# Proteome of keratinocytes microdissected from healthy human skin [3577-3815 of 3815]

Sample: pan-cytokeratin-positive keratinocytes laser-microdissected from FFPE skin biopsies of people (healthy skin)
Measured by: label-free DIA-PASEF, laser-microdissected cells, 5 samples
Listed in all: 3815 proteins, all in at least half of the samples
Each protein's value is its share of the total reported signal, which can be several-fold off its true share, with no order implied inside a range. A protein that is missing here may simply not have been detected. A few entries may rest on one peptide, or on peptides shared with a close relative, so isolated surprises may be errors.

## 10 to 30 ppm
gene	name
ACACA	Acetyl-CoA carboxylase 1
ACTN3	Alpha-actinin-3
ACYP1	Acylphosphatase-1
ADI1	Acireductone dioxygenase
ALG6	Dolichyl pyrophosphate Man9GlcNAc2 alpha-1,3-glucosyltransferase
ALS2CL	ALS2 C-terminal-like protein
ANKRD13A	Ankyrin repeat domain-containing protein 13A
ANKS1A	Ankyrin repeat and SAM domain-containing protein 1A
ANO1	Anoctamin-1
ANO10	Anoctamin-10
APOL2	Apolipoprotein L2
ARID1B	AT-rich interactive domain-containing protein 1B
ASCC1	Activating signal cointegrator 1 complex subunit 1
ATAD2/ATAD2B	ATPase family AAA domain-containing protein 2
ATL1	Atlastin-1
ATP5IF1	ATPase inhibitor, mitochondrial
BCL2L1	Bcl-2-like protein 1
BICDL2	BICD family-like cargo adapter 2
BIRC6	Dual E2 ubiquitin-conjugating enzyme/E3 ubiquitin-protein ligase BIRC6
BRCC3	Lys-63-specific deubiquitinase BRCC36
BRD1	Bromodomain-containing protein 1
BTAF1	TATA-binding protein-associated factor 172
C1orf198	Uncharacterized protein C1orf198
CASK	Peripheral plasma membrane protein CASK
CASZ1	Zinc finger protein castor homolog 1
CIAO3	Cytosolic iron-sulfur assembly component 3
CLPTM1	Putative lipid scramblase CLPTM1
CNN3	Calponin-3
COG2	Conserved oligomeric Golgi complex subunit 2
COL12A1	Collagen alpha-1(XII) chain
COL21A1	Collagen alpha-1(XXI) chain
CPA4	Carboxypeptidase A4
CST6	Cystatin-M
CSTF2T	Cleavage stimulation factor subunit 2 tau variant
CTSZ	Cathepsin Z
CWC22	Pre-mRNA-splicing factor CWC22 homolog
DAAM1	Disheveled-associated activator of morphogenesis 1
DCUN1D1	DCN1-like protein 1
DDX31	ATP-dependent DNA helicase DDX31
DDX50	ATP-dependent RNA helicase DDX50
DERL1	Derlin-1
DHTKD1	2-oxoadipate dehydrogenase complex component E1
DIMT1	Dimethyladenosine transferase
DNTTIP1	Deoxynucleotidyltransferase terminal-interacting protein 1
DTX3L	E3 ubiquitin-protein ligase DTX3L
EHHADH	Peroxisomal bifunctional enzyme
EIF2AK2	Interferon-induced, double-stranded RNA-activated protein kinase
EIF2D	Eukaryotic translation initiation factor 2D
EIF4EBP2	Eukaryotic translation initiation factor 4E-binding protein 2
EMC3	ER membrane protein complex subunit 3
EMC4	ER membrane protein complex subunit 4
ENO2	Gamma-enolase
EP400	E1A-binding protein p400
EPM2AIP1	EPM2A-interacting protein 1
EPN3	Epsin-3
F8A1	40-kDa huntingtin-associated protein
FLAD1	FAD synthase
FNTB	Protein farnesyltransferase subunit beta
FOSL2	Fos-related antigen 2
GALC	Galactocerebrosidase
GGT6	Glutathione hydrolase 6
GRSF1	G-rich sequence factor 1
GSDMD	Gasdermin-D
GTF2A1	Transcription initiation factor IIA subunit 1
HAT1	Histone acetyltransferase type B catalytic subunit
HBS1L	HBS1-like protein
HIKESHI	Protein Hikeshi
HNRNPLL	Heterogeneous nuclear ribonucleoprotein L-like
HPF1	Histone PARylation factor 1
HSBP1	Heat shock factor-binding protein 1
IKBKB	Inhibitor of nuclear factor kappa-B kinase subunit beta
IKBKG	NF-kappa-B essential modulator
INPP5K	Inositol polyphosphate 5-phosphatase K
INTS14	Integrator complex subunit 14
IPO8	Importin-8
ITCH	E3 ubiquitin-protein ligase Itchy homolog
ITIH2	Inter-alpha-trypsin inhibitor heavy chain H2
ITM2B	Integral membrane protein 2B
KAT7	Histone acetyltransferase KAT7
KIAA1143	Uncharacterized protein KIAA1143
KIAA2013	Uncharacterized protein KIAA2013
KLC2	Kinesin light chain 2
KRT79	Keratin, type II cytoskeletal 79
LARS2	Leucine--tRNA ligase, mitochondrial
LCA5L	Lebercilin-like protein
LONRF3	LON peptidase N-terminal domain and RING finger protein 3
LPP	Lipoma-preferred partner
LRRC1	Leucine-rich repeat-containing protein 1
LRRK2	Leucine-rich repeat serine/threonine-protein kinase 2
LRWD1	Leucine-rich repeat and WD repeat-containing protein 1
LZTFL1	Leucine zipper transcription factor-like protein 1
MAK16	Protein MAK16 homolog
MANBAL	Protein MANBAL
MANF	Mesencephalic astrocyte-derived neurotrophic factor
MAT1A	S-adenosylmethionine synthase isoform type-1
MBD1	Methyl-CpG-binding domain protein 1
MFSD1	Lysosomal dipeptide transporter MFSD1
MIA2	Melanoma inhibitory activity protein 2
MOB4	MOB-like protein phocein
MPDU1	Mannose-P-dolichol utilization defect 1 protein
MRPL22	Large ribosomal subunit protein uL22m
MRPL23	Large ribosomal subunit protein uL23m
MRPS25	Small ribosomal subunit protein mS25
MRPS33	Small ribosomal subunit protein mS33
MTSS1	Protein MTSS 1
MVK	Mevalonate kinase
MYO19	Unconventional myosin-XIX
MYO5A	Unconventional myosin-Va
NMES1	Normal mucosa of esophagus-specific gene 1 protein
NUBP2	Cytosolic Fe-S cluster assembly factor NUBP2
NUDT8	Mitochondrial coenzyme A diphosphatase NUDT8
OS9	Protein OS-9
PAK4	Serine/threonine-protein kinase PAK 4
PALM	Paralemmin-1
PAPLN	Papilin
PARP9	Protein mono-ADP-ribosyltransferase PARP9
PATL1	Protein PAT1 homolog 1
PAWR	PRKC apoptosis WT1 regulator protein
PCDH7	Protocadherin-7
PHIP	PH-interacting protein
PHLDA3	Pleckstrin homology-like domain family A member 3
PIK3IP1	Phosphoinositide-3-kinase-interacting protein 1
PIK3R4	Phosphoinositide 3-kinase regulatory subunit 4
PIP	Prolactin-inducible protein
PM20D2	Xaa-Arg dipeptidase
PNPLA6	Patatin-like phospholipase domain-containing protein 6
PPAN	Suppressor of SWI4 1 homolog
PPIL1	Peptidyl-prolyl cis-trans isomerase-like 1
PPIL4	Peptidyl-prolyl cis-trans isomerase-like 4
PPP4R2	Serine/threonine-protein phosphatase 4 regulatory subunit 2
PPP5C	Serine/threonine-protein phosphatase 5
PPT1	Palmitoyl-protein thioesterase 1
PROCR	Endothelial protein C receptor
PRODH	Proline dehydrogenase 1, mitochondrial
PRPF38B	Pre-mRNA-splicing factor 38B
PSMG2	Proteasome assembly chaperone 2
PTPMT1	Phosphatidylglycerophosphatase and protein-tyrosine phosphatase 1
PTRHD1	Putative peptidyl-tRNA hydrolase PTRHD1
PYCR3	Pyrroline-5-carboxylate reductase 3
RABGAP1	Rab GTPase-activating protein 1
RBM12B	RNA-binding protein 12B
RBM28	RNA-binding protein 28
RBM7	RNA-binding protein 7
RFX1	MHC class II regulatory factor RFX1
RPP25L	Ribonuclease P protein subunit p25-like protein
RPS19BP1	Active regulator of SIRT1
RSRC2	Arginine/serine-rich coiled-coil protein 2
RTCA	RNA 3'-terminal phosphate cyclase
SDCBP	Syntenin-1
SEC11C	Signal peptidase complex catalytic subunit SEC11C
SETD1B	Histone-lysine N-methyltransferase SETD1B
SH3RF2	E3 ubiquitin-protein ligase SH3RF2
SHC2	SHC-transforming protein 2
SIAE	Sialate O-acetylesterase
SLC25A46	Mitochondrial outer membrane protein SLC25A46
SNRPF	Small nuclear ribonucleoprotein F
SOX15	Transcription factor SOX-15
SPINT2	Kunitz-type protease inhibitor 2
SPRYD7	SPRY domain-containing protein 7
SPTB	Spectrin beta chain, erythrocytic
STAM2	Signal transducing adapter molecule 2
STMN2	Stathmin-2
STRIP1	Striatin-interacting protein 1
STX16	Syntaxin-16
STX8	Syntaxin-8
SZRD1	SUZ RNA-binding domain-containing
TAF5	Transcription initiation factor TFIID subunit 5
TBC1D23	TBC1 domain family member 23
TBL2	Transducin beta-like protein 2
THG1L	Probable tRNA(His) guanylyltransferase
TIMMDC1	Complex I assembly factor TIMMDC1, mitochondrial
TMA16	Translation machinery-associated protein 16
TMEM40	Transmembrane protein 40
TMEM63B	Mechanosensitive cation channel TMEM63B
TMUB1	Transmembrane and ubiquitin-like domain-containing protein 1
TMX2	Thioredoxin-related transmembrane protein 2
TOMM5	Mitochondrial import receptor subunit TOM5 homolog
TRRAP	Transformation/transcription domain-associated protein
TTC27	Tetratricopeptide repeat protein 27
UAP1	UDP-N-acetylhexosamine pyrophosphorylase
UBE4A	Ubiquitin conjugation factor E4 A
USP12/USP46	Ubiquitin carboxyl-terminal hydrolase 12
UTP11	Probable U3 small nucleolar RNA-associated protein 11
UTP15	U3 small nucleolar RNA-associated protein 15 homolog
VMP1	Vacuole membrane protein 1
VPS13C	Intermembrane lipid transfer protein VPS13C
VWA8	von Willebrand factor A domain-containing protein 8
WASHC4	WASH complex subunit 4
WDR26	WD repeat-containing protein 26
WDR44	WD repeat-containing protein 44
WDR45B	WD repeat domain phosphoinositide-interacting protein 3
WDR55	WD repeat-containing protein 55
WTAP	Pre-mRNA-splicing regulator WTAP
YOD1	Ubiquitin thioesterase OTU1
ZC3HAV1L	Zinc finger CCCH-type antiviral protein 1-like
ZNF326	DBIRD complex subunit ZNF326
ZNF638	Zinc finger protein 638
ZNF750	Zinc finger protein 750
ZNF791	Zinc finger protein 791
ZSWIM8	Zinc finger SWIM domain-containing protein 8

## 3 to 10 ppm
symbol	protein name
AKAP8	A-kinase anchor protein 8
ARIH1	E3 ubiquitin-protein ligase ARIH1
ATRX	Transcriptional regulator ATRX
C8orf82	UPF0598 protein C8orf82
CCDC120	Coiled-coil domain-containing protein 120
CLASP1	CLIP-associating protein 1
CWH43	PGAP2-interacting protein
DNAJC13	DnaJ homolog subfamily C member 13
EPB41	Protein 4.1
FNBP1	Formin-binding protein 1
GABARAPL2	Gamma-aminobutyric acid receptor-associated protein-like 2
HEXIM1	Protein HEXIM1
IGKV4-1	Immunoglobulin kappa variable 4-1
ITIH1	Inter-alpha-trypsin inhibitor heavy chain H1
KALRN	Kalirin
LRRC41	Leucine-rich repeat-containing protein 41
MPI	Mannose-6-phosphate isomerase
MTX1	Metaxin-1
NF2	Merlin
NFKBIZ	NF-kappa-B inhibitor zeta
OSBPL2	Oxysterol-binding protein-related protein 2
PARP14	Protein mono-ADP-ribosyltransferase PARP14
PCDHAC2	Protocadherin alpha-C2
PDE4DIP	Myomegalin
PFKFB2	6-phosphofructo-2-kinase/fructose-2,6-bisphosphatase 2
POLR2H	DNA-directed RNA polymerases I, II, and III subunit RPABC3
RABGEF1	Rab5 GDP/GTP exchange factor
SCPEP1	Retinoid-inducible serine carboxypeptidase
SCYL2	SCY1-like protein 2
SIRPA	Tyrosine-protein phosphatase non-receptor type substrate 1
SLC16A7	Monocarboxylate transporter 2
SUGP1	SURP and G-patch domain-containing protein 1
TAGLN	Transgelin
TMEM165	Putative divalent cation/proton antiporter TMEM165
TRAPPC11	Trafficking protein particle complex subunit 11
UQCC1	Ubiquinol-cytochrome c reductase complex assembly factor 1
WDR59	GATOR2 complex protein WDR59
WHR1	Winged helix repair factor 1

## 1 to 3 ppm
gene	protein
DNAJC16	DnaJ homolog subfamily C member 16